Cytochrome c oxidase subunit 5A, mitochondrial (I79_019691), Cricetulus griseus

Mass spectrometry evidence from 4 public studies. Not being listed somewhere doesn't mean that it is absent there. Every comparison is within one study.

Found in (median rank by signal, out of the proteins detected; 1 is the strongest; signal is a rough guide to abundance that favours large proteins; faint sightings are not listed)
CHO-K1GS cells	rank 420 of 4700 (1 study)
CHO-K1 cells	rank 880 of 4400 (3 studies, 130 to 1200)

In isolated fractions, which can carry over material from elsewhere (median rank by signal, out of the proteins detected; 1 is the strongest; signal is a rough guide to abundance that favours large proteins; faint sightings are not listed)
CHO cells, subcellular fractions pooled	rank 430 of 4600 (1 study)